Macaca mulatta Signal recognition particle receptor subunit alpha (SRPRA) [F6ZRH2]

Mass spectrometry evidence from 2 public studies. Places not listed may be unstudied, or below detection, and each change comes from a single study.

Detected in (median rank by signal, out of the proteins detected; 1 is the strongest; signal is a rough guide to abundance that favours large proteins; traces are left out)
pancreas | #750 of 5300 (1 study)
seminal plasma | #760 of 1600 (1 study)
liver | #2000 of 4900 (1 study)
pituitary gland | #2900 of 7200 (1 study)
adrenal gland | #3000 of 7100 (1 study)
stomach | #2900 of 6600 (1 study)
hypothalamus | #3000 of 6100 (1 study)
cecum | #3200 of 6500 (1 study)
duodenum | #3100 of 5900 (1 study)
fallopian tube | #3200 of 6400 (1 study)
thymus | #3400 of 6800 (1 study)
thyroid gland | #3300 of 5000 (1 study)
lung | #3700 of 6200 (1 study)
spleen | #3800 of 6400 (1 study)
ileocecum | #3500 of 5300 (1 study)
skin of back | #3600 of 5300 (1 study)